## Probable cytosolic iron-sulfur protein assembly protein ciao1 (ciao1) in Danio rerio [Q6P0D9]

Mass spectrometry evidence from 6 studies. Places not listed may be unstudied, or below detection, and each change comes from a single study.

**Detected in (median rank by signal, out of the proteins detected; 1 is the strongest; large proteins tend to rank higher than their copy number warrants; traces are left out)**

- retina | #390 of 1300 (1 study)
- embryo | #960 of 3800 (1 study)
- sperm | #2000 of 4700 (1 study)
- larval trunk | #3800 of 5700 (1 study)
- larva | #4000 of 6000 (1 study)
- PAC2 cells | #4100 of 6400 (1 study)

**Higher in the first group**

- day 14 (stationary phase) vs day 8 (exponential phase), in zebrafish PAC2 embryonic cell line cultured cells: 1.6-fold (n=4)

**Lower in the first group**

- day 28 (late stationary phase) vs day 4 (early exponential phase), in zebrafish PAC2 embryonic cell line cultured cells: 2.6-fold (n=3)